## FDX1 – Adrenodoxin, mitochondrial in Bos taurus [P00257]

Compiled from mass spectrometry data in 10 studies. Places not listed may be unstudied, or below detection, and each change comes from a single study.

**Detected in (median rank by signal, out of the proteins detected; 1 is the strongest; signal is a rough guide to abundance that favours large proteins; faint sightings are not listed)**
• corpus luteum; no. 180 of 1700 (1 study)
• testis; no. 740 of 4400 (1 study)
• cumulus cells; no. 610 of 2100 (1 study)
• liver; no. 360 of 720 (1 study)
• 4-6 cell embryo; no. 840 of 1600 (1 study)
• granulosa cells; no. 1500 of 4100 (1 study)
• kidney; no. 1700 of 5200 (1 study)
• submandibular gland; no. 1600 of 3100 (1 study)

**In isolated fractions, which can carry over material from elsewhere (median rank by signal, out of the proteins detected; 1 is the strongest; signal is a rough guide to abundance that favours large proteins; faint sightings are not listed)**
• heart, mitochondria; no. 500 of 3500 (1 study)

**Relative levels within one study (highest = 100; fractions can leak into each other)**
• ovarian medulla decellularized extracellular matrix 100, oviduct decellularized extracellular matrix 34, ovarian cortex decellularized extracellular matrix 34, endometrium decellularized extracellular matrix 32

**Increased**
• estrous cycle day 8-12 vs day 5-7 — corpus luteum of German Fleckvieh dairy cows — 3.3-fold (n=8)

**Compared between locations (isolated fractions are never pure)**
• ovarian cortex vs ovarian medulla — Bos taurus decellularized extracellular matrix — 2.9-fold lower (n=10)